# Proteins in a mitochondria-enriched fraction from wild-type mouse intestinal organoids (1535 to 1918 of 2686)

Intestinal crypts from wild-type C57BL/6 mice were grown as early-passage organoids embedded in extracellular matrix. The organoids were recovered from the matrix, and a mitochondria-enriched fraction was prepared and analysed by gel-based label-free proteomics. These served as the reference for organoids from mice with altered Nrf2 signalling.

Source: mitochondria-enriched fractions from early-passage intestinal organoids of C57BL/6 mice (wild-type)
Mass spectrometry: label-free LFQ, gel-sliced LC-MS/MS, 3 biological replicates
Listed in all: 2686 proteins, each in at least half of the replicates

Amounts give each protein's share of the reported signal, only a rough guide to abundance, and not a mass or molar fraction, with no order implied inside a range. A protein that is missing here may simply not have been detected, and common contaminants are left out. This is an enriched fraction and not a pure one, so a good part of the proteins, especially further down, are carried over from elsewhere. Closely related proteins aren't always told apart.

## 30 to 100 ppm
4931406C07Rik [Q91V76]	usual location: nucleus and cytoplasm
Aars1 [Q8BGQ7]	usual location: cytoplasm and nucleus
Abcf2 [Q99LE6]
Abcf3 [Q8K268]
Acad10 [Q8K370]
Acnat1 [A2AKK5]	usual location: peroxisome
Agk [Q9ESW4]	usual location: mitochondrion
Ago2 [Q8CJG0]	usual location: cytoplasm and p-body
Ahcy [P50247]	usual location: cytoplasm and melanosome
Alyref/Alyref2 [O08583]	usual location: nucleus and cytoplasm
Amacr [O09174]	usual location: peroxisome and mitochondrion
Anks4b [Q8K3X6]	usual location: cell projection and microvillus
Anp32b [Q9EST5]	usual location: nucleus
Ap1s1 [P61967]	usual location: Golgi and cytoplasmic vesicle membrane
Ap2s1 [P62743]	usual location: cell membrane and membrane
Api5 [O35841]	usual location: nucleus and cytoplasm
Araf [P04627]
Arfgap2 [Q99K28]	usual location: cytoplasm and Golgi
Arl6ip5 [Q8R5J9]	usual location: endoplasmic reticulum and cell membrane
Arl8b [Q9CQW2]	usual location: late endosome membrane and lysosome
As3mt [Q91WU5]	usual location: cytoplasm and cytosol
Aspscr1 [Q8VBT9]	usual location: endomembrane system and endoplasmic reticulum
Atg3 [Q9CPX6]	usual location: cytoplasm
Atl3 [Q91YH5]	usual location: endoplasmic reticulum
Atp5pf [P97450]	usual location: mitochondrion
Atp6v0a1 [Q9Z1G4]	usual location: cytoplasmic vesicle and clathrin-coated vesicle membrane
Atp6v1h [Q8BVE3]	usual location: cytoplasmic vesicle and clathrin-coated vesicle membrane
Bckdk [O55028]	usual location: mitochondrion
Bcl2l13 [P59017]	usual location: mitochondrion
Bco2 [Q99NF1]	usual location: mitochondrion
Bcs1l [Q9CZP5]	usual location: mitochondrion
Blvra [Q9CY64]	usual location: cytoplasm and cytosol
Brox [Q8K2Q7]	usual location: nucleus
Btaf1 [E9QAE3]
Btnl1 [Q7TST0]	usual location: membrane
Camsap3 [Q80VC9]	usual location: cytoplasm and cytoskeleton
Cbx3 [P23198]	usual location: nucleus
Ccdc22 [Q9JIG7]	usual location: endosome and cytoplasm
Ccdc51 [Q3URS9]	usual location: mitochondrion
Ccdc88c [Q6VGS5]	usual location: cytoplasm and cell junction
Cd38 [P56528]	usual location: membrane
Cd47 [Q61735]	usual location: cell membrane
Cdcp1 [Q5U462]	usual location: cell membrane
Cds1 [P98191]	usual location: endoplasmic reticulum
Cers6 [Q8C172]	usual location: endoplasmic reticulum
Ces1e [Q64176]	usual location: endoplasmic reticulum and microsome membrane
Cisd2 [Q9CQB5]	usual location: endoplasmic reticulum and mitochondrion
Cisd3 [B1AR13]	usual location: mitochondrion
Clpp [O88696]	usual location: mitochondrion
Clta [O08585]	usual location: cytoplasmic vesicle membrane and membrane
Cog4 [Q8R1U1]	usual location: cytoplasm and cytosol
Cog7 [Q3UM29]	usual location: Golgi
Cog8 [Q9JJA2]	usual location: Golgi
Col4a2 [P08122]	usual location: secreted and extracellular space
Cops2 [P61202]	usual location: cytoplasm and nucleus
Cops3 [O88543]	usual location: cytoplasm and nucleus
Cops4 [O88544]	usual location: cytoplasm and nucleus
Cops7a [Q9CZ04]	usual location: cytoplasm and nucleus
Coq6 [Q8R1S0]	usual location: mitochondrion and Golgi
Coq7 [P97478]	usual location: mitochondrion
Cox15 [Q8BJ03]	usual location: mitochondrion
Cox7c [P17665]	usual location: mitochondrion
Cpne3 [Q8BT60]	usual location: nucleus and cytoplasm
Cryl1 [Q99KP3]	usual location: cytoplasm
Ctbp1 [O88712]	usual location: cytoplasm and nucleus
Ctsa [P16675]	usual location: lysosome
Ctsd [P18242]	usual location: lysosome and melanosome
Cxadr [P97792]	usual location: cell membrane and basolateral cell membrane
Cyp2c54 [Q6XVG2]	usual location: endoplasmic reticulum and microsome membrane
Cyp3a25 [O09158]	usual location: endoplasmic reticulum and microsome membrane
Dcakd [Q8BHC4]
Ddx42 [Q810A7]	usual location: cytoplasm and nucleus
Dennd4c [A6H8H2]	usual location: cytoplasmic vesicle membrane and cell membrane
Derl1 [Q99J56]	usual location: endoplasmic reticulum
Dhrs7 [Q9CXR1]	usual location: endoplasmic reticulum
Dis3 [Q9CSH3]	usual location: cytoplasm and nucleus
Dnajc10 [Q9DC23]	usual location: endoplasmic reticulum
Dnajc19 [Q9CQV7]	usual location: mitochondrion
Dtx3l [Q3UIR3]	usual location: cytoplasm and nucleus
Eci2 [Q9WUR2]	usual location: mitochondrion and peroxisome
Efhd2 [Q9D8Y0]	usual location: membrane raft
Eif2b5 [Q8CHW4]	usual location: cytoplasm and cytosol
Eif2s2 [Q99L45]	usual location: cytoplasm and cytosol
Eif4a2 [P10630]
Eif4e [P63073]	usual location: cytoplasm and p-body
Emc7 [Q9EP72]	usual location: endoplasmic reticulum
Ephb2 [P54763]	usual location: cell membrane and cell projection
Ergic1 [Q9DC16]	usual location: endoplasmic reticulum and Golgi
Erh [P84089]	usual location: nucleus
Erlin1 [Q91X78]	usual location: endoplasmic reticulum
Esrp1 [Q3US41]	usual location: nucleus
Esyt1 [Q3U7R1]	usual location: endoplasmic reticulum and cell membrane
Exoc8 [Q6PGF7]	usual location: cytoplasm and perinuclear region
Fads1 [Q920L1]	usual location: endoplasmic reticulum and mitochondrion
Fads2 [Q9Z0R9]	usual location: endoplasmic reticulum
Faf1 [P54731]	usual location: nucleus
Fam3d [P97805]	usual location: secreted
Farp1 [F8VPU2]	usual location: cell membrane and synapse
Farp2 [Q91VS8]
Fat1 [F2Z4A3]
Fau [P62862]	usual location: nucleus and cytoplasm
Fkbp2 [P45878]	usual location: endoplasmic reticulum
Fubp1 [Q91WJ8]	usual location: nucleus
Fubp3 [A2AJ72]
Fuca1 [Q99LJ1]	usual location: lysosome
Fut8 [Q9WTS2]	usual location: Golgi
Galnt1 [O08912]	usual location: Golgi and secreted
Galnt4 [O08832]	usual location: Golgi
Gba1 [P17439]	usual location: lysosome
Gemin5 [Q8BX17]	usual location: nucleus and nucleoplasm
Gga1 [Q8R0H9]	usual location: Golgi and endosome membrane
Ghitm [Q91VC9]	usual location: mitochondrion
Gigyf2 [Q6Y7W8]
Gip [P48756]	usual location: secreted
Git1 [Q68FF6]	usual location: cytoplasm and presynapse
Glod5 [Q9D8I3]
Gmppb [Q8BTZ7]	usual location: cytoplasm
Gne [Q91WG8]	usual location: cytoplasm and cytosol
Golga2 [Q921M4]	usual location: Golgi and endoplasmic reticulum
Golga4 [Q91VW5]	usual location: cytoplasm and Golgi
Golim4 [Q8BXA1]	usual location: Golgi and endosome membrane
Gorasp2 [Q99JX3]	usual location: Golgi and endoplasmic reticulum
Gprin3 [Q8BWS5]
Gps1 [Q99LD4]	usual location: cytoplasm and nucleus
Gpx2 [A0A0R4J111]
Gpx4 [O70325]	usual location: mitochondrion and cytoplasm
Gsdmd [Q9D8T2]	usual location: cytoplasm and cytosol
Gstm2 [P15626]	usual location: cytoplasm
Gstt1 [Q64471]	usual location: cytoplasm and nucleus
Gstt2 [Q61133]	usual location: cytoplasm and cytosol
Gstz1 [Q9WVL0]	usual location: cytoplasm
Gtpbp1 [O08582]	usual location: cytoplasm
H1-0 [P10922]	usual location: nucleus and chromosome
H2-T3 [P14432]	usual location: membrane
H6pd [Q8CFX1]	usual location: endoplasmic reticulum
Hat1 [Q8BY71]	usual location: nucleus and mitochondrion
Hcfc1 [Q61191]	usual location: nucleus and cytoplasm
Heatr5b [Q8C547]	usual location: cytoplasm and perinuclear region
Higd1a [Q9JLR9]	usual location: mitochondrion
Hmgcs2 [P54869]	usual location: mitochondrion
Hnrnpul1 [Q8VDM6]	usual location: nucleus
Hsd17b7 [O88736]	usual location: endoplasmic reticulum
Htra2 [Q9JIY5]	usual location: mitochondrion
Ier3ip1 [Q9CR20]	usual location: endoplasmic reticulum
Ifi35 [Q9D8C4]	usual location: cytoplasm and nucleus
Ipo11 [Q8K2V6]	usual location: cytoplasm and nucleus
Ipo4 [Q8VI75]	usual location: cytoplasm and nucleus
Ist1 [Q9CX00]	usual location: cytoplasmic vesicle and cytoplasm
Keap1 [Q9Z2X8]	usual location: cytoplasm and nucleus
Khk [P97328]
Kif2a [P28740]	usual location: cytoplasm and cytoskeleton
Kpna3 [O35344]	usual location: cytoplasm and nucleus
L2hgdh [Q91YP0]	usual location: mitochondrion
Larp4b [Q6A0A2]	usual location: cytoplasm and cytosol
Lclat1 [Q3UN02]	usual location: endoplasmic reticulum
Ldah [Q8BVA5]	usual location: lipid droplet and endoplasmic reticulum
Lgals3 [P16110]	usual location: cytoplasm and nucleus
Lig1 [Q3U4X8]
Lmnb2 [P21619]	usual location: nucleus
Lonp2 [Q9DBN5]	usual location: peroxisome
Lpp [Q8BFW7]	usual location: nucleus and cytoplasm
Lsr [Q99KG5]	usual location: cell membrane and cell junction
Man1a2 [P39098]	usual location: Golgi
Matr3 [Q8K310]	usual location: nucleus
Mccc2 [Q3ULD5]	usual location: mitochondrion
Mcmbp [Q8R3C0]	usual location: nucleus
Mdp1 [Q9D967]
Mff [Q6PCP5]	usual location: mitochondrion and peroxisome
Mfge8 [P21956]	usual location: membrane and secreted
Mfn1 [Q811U4]	usual location: mitochondrion
Mfn2 [Q80U63]	usual location: mitochondrion
Micall2 [Q3TN34]	usual location: cell membrane and cell junction
Mmp7 [Q10738]	usual location: secreted and extracellular space
Mmut [P16332]	usual location: mitochondrion and cytoplasm
Mrpl11 [Q9CQF0]	usual location: mitochondrion
Mrpl13 [Q9D1P0]	usual location: mitochondrion
Mrpl24 [Q9CQ06]	usual location: mitochondrion
Mrpl38 [Q8K2M0]	usual location: mitochondrion
Mrpl43 [Q99N89]	usual location: mitochondrion
Mrpl45 [Q9D0Q7]	usual location: mitochondrion
Mrpl47 [Q8K2Y7]	usual location: mitochondrion
Mrpl58 [Q8R035]	usual location: mitochondrion
Mrps22 [Q9CXW2]	usual location: mitochondrion
Mrps23 [Q8VE22]	usual location: mitochondrion
Mrps30 [Q9D0G0]	usual location: mitochondrion
Mrps31 [Q61733]	usual location: mitochondrion
Mrps34 [Q9JIK9]	usual location: mitochondrion
Mrps35 [Q8BJZ4]	usual location: mitochondrion
Msh2 [P43247]	usual location: nucleus and chromosome
Msh6 [P54276]	usual location: nucleus and chromosome
Mtfp1 [Q9CRB8]	usual location: mitochondrion
Myo1e [E9Q634]	usual location: cytoplasm and cell junction
Naa25 [Q8BWZ3]	usual location: cytoplasm
Naglu [O88325]
Naprt [Q8CC86]	usual location: cytoplasm and cytosol
Ncapd2 [Q8K2Z4]	usual location: nucleus and cytoplasm
Ncapg [E9PWG6]
Ndufa11 [Q9D8B4]	usual location: mitochondrion
Ndufab1 [Q9CR21]	usual location: mitochondrion
Ndufaf1 [Q9CWX2]	usual location: mitochondrion
Ndufaf2 [Q59J78]	usual location: mitochondrion
Ndufb1 [P0DN34]	usual location: mitochondrion
Ndufb2 [Q9CPU2]	usual location: mitochondrion
Ndufs5 [Q99LY9]	usual location: mitochondrion
Nectin2 [P32507]	usual location: cell membrane
Neo1 [P97798]	usual location: cell membrane
Ngly1 [Q9JI78]	usual location: cytoplasm
Nmt1 [O70310]	usual location: cytoplasm and cytosol
Nop58 [Q6DFW4]	usual location: nucleus and nucleolus
Npepps [Q11011]	usual location: cytoplasm and cytosol
Nudt19 [P11930]	usual location: peroxisome
Nudt21 [Q9CQF3]	usual location: nucleus and cytoplasm
Nup155 [Q99P88]	usual location: nucleus and nuclear pore complex
Ocln [Q61146]	usual location: cell membrane and cell junction
Ogt [Q8CGY8]	usual location: cytoplasm and nucleus
Ola1 [Q9CZ30]	usual location: cytoplasm and nucleus
Os9 [Q8K2C7]	usual location: endoplasmic reticulum
Ostc [Q78XF5]	usual location: endoplasmic reticulum and membrane
Oxsr1 [Q6P9R2]	usual location: cytoplasm
Pafah1b1 [P63005]	usual location: cytoplasm and cytoskeleton
Pak1 [O88643]	usual location: cytoplasm and cell junction
Pak4 [Q8BTW9]	usual location: cytoplasm
Pam16 [Q9CQV1]	usual location: mitochondrion
Papola [Q61183]	usual location: nucleus
Park7 [Q99LX0]	usual location: cell membrane and cytoplasm
Parp1 [P11103]	usual location: chromosome and nucleus
Pc [Q05920]	usual location: mitochondrion
Pdcd10 [Q8VE70]	usual location: cytoplasm and Golgi
Pds5a [Q6A026]	usual location: nucleus
Pdzd11 [Q9CZG9]	usual location: cytoplasm and cell junction
Pebp1 [P70296]	usual location: cytoplasm
Pgm3 [Q9CYR6]
Pigo [Q9JJI6]	usual location: endoplasmic reticulum
Pisd [Q8BSF4]	usual location: mitochondrion and cytoplasm
Pkn2 [Q8BWW9]	usual location: cytoplasm and nucleus
Plekha7 [A0A0U1RPA0]
Pof1b [Q8K4L4]	usual location: cell junction and tight junction
Pold1 [P52431]	usual location: nucleus
Polr2b [Q8CFI7]	usual location: nucleus
Pon3 [Q62087]	usual location: secreted and extracellular space
Ppid [Q9CR16]	usual location: cytoplasm and nucleus
Ppm1g [Q61074]	usual location: nucleus and membrane
Ppme1 [Q8BVQ5]
Ppp1r12a [Q9DBR7]	usual location: cytoplasm and cytoskeleton
Ppp2ca/Ppp2cb [P63330]	usual location: cytoplasm and nucleus
Ppp6r1 [Q7TSI3]	usual location: cytoplasm
Prodh [Q9WU79]	usual location: mitochondrion
Prpf40a [Q9R1C7]	usual location: nucleus
Psma4 [Q9R1P0]	usual location: cytoplasm and nucleus
Psmb1 [O09061]	usual location: cytoplasm and nucleus
Psmb2 [Q9R1P3]	usual location: cytoplasm and nucleus
Psmb4 [P99026]	usual location: cytoplasm and nucleus
Psmb5 [O55234]	usual location: cytoplasm and nucleus
Psmb6 [Q60692]	usual location: cytoplasm and nucleus
Psmd4 [O35226]
Ptgr1 [Q91YR9]	usual location: cytoplasm
Ptk2 [P34152]	usual location: cell junction and focal adhesion
Ptpa [P58389]	usual location: cytoplasm and nucleus
Ptpn11 [P35235]	usual location: cytoplasm
Ptpn23 [Q6PB44]	usual location: nucleus and cytoplasm
Ptprk [P35822]	usual location: membrane
Pura [P42669]	usual location: nucleus
Pycr3 [Q9DCC4]	usual location: cytoplasm
Qsox1 [Q8BND5]	usual location: Golgi and secreted
Rab21 [P35282]	usual location: endoplasmic reticulum and Golgi
Rab25 [Q9WTL2]	usual location: cell membrane and cell projection
Rab39a [Q8BHD0]	usual location: cell membrane and cytoplasmic vesicle
Rab3gap2 [Q8BMG7]	usual location: cytoplasm and endoplasmic reticulum
Rab4a [P56371]	usual location: membrane and cytoplasm
Rab5a [Q9CQD1]	usual location: cell membrane and early endosome membrane
Ralb [Q9JIW9]	usual location: cell membrane and midbody
Ralgapa2 [A3KGS3]	usual location: cytoplasm
Ralgapb [Q8BQZ4]
Raver1 [Q9CW46]	usual location: nucleus and cytoplasm
Rbm14 [Q8C2Q3]	usual location: nucleus and nucleolus
Rbmxl1 [Q91VM5]	usual location: nucleus
Rdh13 [Q8CEE7]	usual location: mitochondrion
Rdh14 [Q9ERI6]
Reg4 [Q9D8G5]	usual location: secreted
Rhoa [Q9QUI0]	usual location: cell membrane and cytoplasm
Rmdn1 [Q9DCV4]	usual location: cytoplasm and cytoskeleton
Rnasel [Q05921]	usual location: cytoplasm and mitochondrion
Rnh1 [Q91VI7]	usual location: cytoplasm and nucleus
Rpa3 [Q9CQ71]	usual location: nucleus
Rras [P10833]	usual location: cell membrane
RTRAF [Q9CQE8]	usual location: nucleus and cytoplasm
Samd9l [Q69Z37]	usual location: early endosome and mitochondrion
Samhd1 [Q60710]	usual location: nucleus and chromosome
Sbno1 [Q689Z5]	usual location: nucleus
Scamp1 [Q8K021]	usual location: Golgi and recycling endosome membrane
Scamp2 [Q9ERN0]	usual location: Golgi and recycling endosome membrane
Scamp3 [O35609]	usual location: membrane
Sco2 [Q8VCL2]	usual location: mitochondrion
Scyl2 [Q8CFE4]	usual location: cytoplasmic vesicle and clathrin-coated vesicle
Sdc1 [P18828]	usual location: membrane and secreted
Sdhd [Q9CXV1]	usual location: mitochondrion
Sdsl [Q8R238]
Sec16a [E9QAT4]	usual location: endoplasmic reticulum and Golgi
Sec24b [Q80ZX0]
Sec61g [P60060]	usual location: endoplasmic reticulum
Selenos [Q9BCZ4]	usual location: endoplasmic reticulum and cytoplasm
Sephs2 [P97364]
Serhl [Q9EPB5]	usual location: cytoplasm and perinuclear region
Set [Q9EQU5]	usual location: cytoplasm and cytosol
Setd3 [Q91WC0]	usual location: cytoplasm and nucleus
Sf3b2 [Q3UJB0]	usual location: nucleus
Sfn [O70456]	usual location: cytoplasm and nucleus
Shtn1 [Q8K2Q9]	usual location: perikaryon and cell projection
Sigirr [Q9JLZ8]	usual location: membrane
Skic2 [Q6NZR5]	usual location: nucleus and cytoplasm
Slc12a9 [Q99MR3]	usual location: cell membrane and lysosome
Slc15a1 [Q9JIP7]	usual location: apical cell membrane
Slc1a4 [O35874]	usual location: membrane and melanosome
Slc25a22 [Q9D6M3]	usual location: mitochondrion
Slc25a45 [Q8CFJ7]	usual location: mitochondrion
Slc35a3 [E9Q3V2]
Slc35a4 [A0A087WQH8]
Slc35b2 [Q91ZN5]	usual location: Golgi
Slc39a5 [Q9D856]	usual location: basolateral cell membrane
Slc67a1 [Q78KK3]	usual location: apical cell membrane
Slc7a8 [Q9QXW9]	usual location: cell membrane and basolateral cell membrane
Smarca4 [Q3TKT4]	usual location: nucleus
Smarca5 [Q91ZW3]	usual location: nucleus and chromosome
Smc3 [Q9CW03]	usual location: nucleus and chromosome
Smdt1 [Q9DB10]	usual location: mitochondrion
Smpd3 [Q9JJY3]	usual location: Golgi and cell membrane
Snrpd2 [P62317]	usual location: cytoplasm and cytosol
Snrpe [P62305]	usual location: cytoplasm and cytosol
Snx3 [O70492]	usual location: early endosome and cytoplasmic vesicle
Snx7 [Q9CY18]	usual location: early endosome membrane
Spcs1 [Q9D958]	usual location: endoplasmic reticulum
Spcs3 [Q6ZWQ7]	usual location: endoplasmic reticulum
Spr [Q64105]	usual location: cytoplasm
Srrm2 [Q8BTI8]	usual location: nucleus
Srrt [Q99MR6]	usual location: nucleus and nucleoplasm
Srsf7 [Q8BL97]	usual location: nucleus and cytoplasm
Ssb [P32067]	usual location: nucleus
St13 [Q99L47]	usual location: cytoplasm
Stat6 [P52633]	usual location: cytoplasm and nucleus
Stom [P54116]	usual location: cell membrane and cytoplasm
Strip1 [Q8C079]	usual location: cytoplasm
Strn [O55106]	usual location: cytoplasm and membrane
Stx4 [P70452]	usual location: cell membrane and cell projection
Stx7 [O70439]	usual location: early endosome membrane
Sugt1 [Q9CX34]	usual location: cytoplasm and nucleus
Supv3l1 [Q80YD1]	usual location: nucleus and mitochondrion
Tapbp [Q9R233]	usual location: endoplasmic reticulum
Tbc1d17 [Q8BYH7]	usual location: cytoplasmic vesicle and autophagosome
Tbc1d8b [A3KGB4]	usual location: cytoplasm and cytosol
Tbrg4 [Q91YM4]	usual location: mitochondrion
Tcirg1 [Q9JHF5]
Timm9 [Q9WV98]	usual location: mitochondrion
Tmbim6 [Q9D2C7]	usual location: endoplasmic reticulum
Tmc5 [Q32NZ6]	usual location: membrane
Tmem135 [Q9CYV5]	usual location: mitochondrion and peroxisome
Tmem45b [Q8VCZ2]	usual location: endosome membrane and lysosome
Tmlhe [Q91ZE0]	usual location: mitochondrion
Tomm34 [Q9CYG7]	usual location: cytoplasm and mitochondrion
Tomm6 [Q9CQN3]	usual location: mitochondrion
Top1 [Q04750]	usual location: nucleus and nucleolus
Top2b [Q64511]	usual location: nucleus and nucleolus
Tpm3-rs7 [D3Z2H9]
Tpp2 [Q64514]	usual location: cytoplasm and nucleus
Trappc3 [O55013]	usual location: Golgi and endoplasmic reticulum
Trim14 [Q8BVW3]	usual location: mitochondrion and cytoplasmic vesicle
Tsg101 [Q61187]	usual location: cytoplasm and early endosome membrane
Tst [P52196]	usual location: mitochondrion
Tyms [P07607]	usual location: nucleus and cytoplasm
Ube4a [E9Q735]	usual location: cytoplasm
Ubr5 [Q80TP3]	usual location: nucleus and cytoplasm
Ufm1 [P61961]	usual location: nucleus and cytoplasm
Ugt2b35 [Q8BJL9]
Uqcrh [P99028]	usual location: mitochondrion
Usp19 [Q3UJD6]	usual location: endoplasmic reticulum
Usp7 [Q6A4J8]	usual location: nucleus and cytoplasm
Vps13a [Q5H8C4]	usual location: mitochondrion and endoplasmic reticulum
Vps25 [Q9CQ80]	usual location: cytoplasm and endosome membrane
Vps35l [Q8BWQ6]	usual location: membrane and endosome
Vps36 [Q91XD6]	usual location: cytoplasm and endosome
Vta1 [Q9CR26]	usual location: cytoplasm and endosome membrane
Vwa5a [Q99KC8]
Washc4 [Q3UMB9]	usual location: early endosome
Yars2 [Q8BYL4]	usual location: mitochondrion
Ythdf3 [Q8BYK6]	usual location: cytoplasm and cytosol